Staphylococcus aureus SAUSA300_2449 (Putative transporter) [A0A0H2XF25]

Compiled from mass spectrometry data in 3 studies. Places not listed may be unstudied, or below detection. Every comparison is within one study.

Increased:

- cells of Staphylococcus aureus USA300 LAC grown in TSB | 16 h vs 3 h of growth | 1.8x (n=4)
- Staphylococcus aureus JE2 (MRSA) cultures grown on agar | growth on bovine serum vs growth on BHI | 7x (n=5)

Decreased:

- Staphylococcus aureus USA300 Lac (JE2) cells | 6 µM L15 (5 h) vs DMSO | 3.7x (n=4)
- Staphylococcus aureus JE2 (MRSA) cultures grown on agar | growth in milk vs growth on bovine serum | quantified only in Serum (n=5)